== HPD, 4-hydroxyphenylpyruvate dioxygenase, Arabidopsis thaliana ==

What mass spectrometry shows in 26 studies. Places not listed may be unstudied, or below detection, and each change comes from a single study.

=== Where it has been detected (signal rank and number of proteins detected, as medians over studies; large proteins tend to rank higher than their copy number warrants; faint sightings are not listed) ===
- shoot; #1800 of 6000 (3 studies, 950 to 2100)
- leaf epidermis; #1500 of 3700 (1 study)
- seed; #2500 of 7800 (1 study)
- leaf epidermis (Arabidopsis thaliana with Fusarium graminearum); #1700 of 3600 (1 study)
- seedling; #2300 of 5600 (8 studies, middle half 2000 to 2400)
- root; #2600 of 7100 (4 studies, 1400 to 3700)
- cell suspension culture; #2300 of 4800 (1 study)
- whole plant; #2800 of 4900 (3 studies, 1700 to 5800)

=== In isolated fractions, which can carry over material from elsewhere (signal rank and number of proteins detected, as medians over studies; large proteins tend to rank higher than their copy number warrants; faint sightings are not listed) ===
- cell suspension culture, soluble fraction; #1600 of 6000 (1 study)

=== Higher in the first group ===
- gun1-101 clpc1 double mutant (20 days) vs wild type (11 days) — seedlings of Arabidopsis thaliana Col-0 — 2.2x (n=3)
- 24 h white light vs 0 h (etiolated) — whole seedlings of Arabidopsis thaliana Col-0 grown 3 days in the dark — 2x (n=3)
- 150 mM NaCl for 2 days vs untreated, in Col-0 — seedlings of Arabidopsis thaliana Col-0 — 2.2x (n=3)
- light-grown vs dark-grown — Arabidopsis thaliana cell suspension cultures — 2x (n=4)
- carbon starvation vs control with carbon — Arabidopsis thaliana Col-0 plants — 3.8x (n=4)
- carbon starvation vs control with carbon, in atg5 knockout — Arabidopsis thaliana plants — 4.1x (n=4)
- carbon starvation vs control with carbon, in atg7 knockout — Arabidopsis thaliana plants — 4.5x (n=4)
- nitrogen starvation vs control with nitrogen, in atg7 knockout — Arabidopsis thaliana plants — 1.7x (n=4); this study has 2 more such comparisons

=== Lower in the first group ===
- imbibed (48 h) vs freshly harvested seeds, polysomal fraction — seeds of Arabidopsis thaliana accession Col-0 — 4x (n=3)
- lon1-1 mutant vs wild type Col-0 — 8-day-old dark-grown seedlings of Arabidopsis thaliana — 1.5x (n=3)

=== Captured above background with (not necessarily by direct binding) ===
- PNET1-TurboID pull-down vs wild type — streptavidin pull-downs of biotinylated proteins from 4-day-old Arabidopsis thaliana seedlings — quantified only in PNET1-TurboID (n=2)
- ACINUSΔRSB-TurboID vs TurboID-YFP control — streptavidin pull-downs from 10-day-old Arabidopsis thaliana seedlings — quantified only in ACINUS ΔRSB-TurboID (n=3)
- AHA-labelled click enrichment vs no-AHA control — click-enriched newly synthesized proteins from Arabidopsis thaliana seedlings — 2.1x (n=4)

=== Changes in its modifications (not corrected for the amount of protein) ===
- K441 ubiquitination (K-ε-GG) (P93836): dexamethasone (10 µM, 6 h, VND7 induction) vs mock, in VND7-VP16-GR line — 10-day-old Arabidopsis thaliana seedlings — 1.8x lower (n=4)